## Pseudomonas aeruginosa engB (Probable GTP-binding protein EngB)

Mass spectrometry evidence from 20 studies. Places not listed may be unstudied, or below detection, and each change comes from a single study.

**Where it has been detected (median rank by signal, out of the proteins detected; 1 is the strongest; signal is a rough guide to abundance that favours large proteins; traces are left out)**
cultured cells (Pseudomonas aeruginosa with Pseudomonas phage WCHPA-P1) — no. 750 of 3400 (1 study)
cultured cells (Pseudomonas aeruginosa with Pseudomonas phage phiKZ) — no. 1100 of 3300 (1 study)
cultured cells — no. 1100 of 2700 (17 studies, middle half 990 to 1200)
intracellular in epithelial cells (Pseudomonas aeruginosa with Homo sapiens) — no. 1700 of 4200 (1 study)

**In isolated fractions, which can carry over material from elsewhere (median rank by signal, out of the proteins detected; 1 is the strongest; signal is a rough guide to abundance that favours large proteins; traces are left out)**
cultured cells, extracellular vesicles — no. 340 of 1800 (1 study)

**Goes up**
3 h vs 1 h of growth — Pseudomonas aeruginosa PA14 liquid cultures — 1.6-fold (n=4)

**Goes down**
10 h vs 1 h of growth — Pseudomonas aeruginosa PA14 liquid cultures — 1.7-fold (n=4)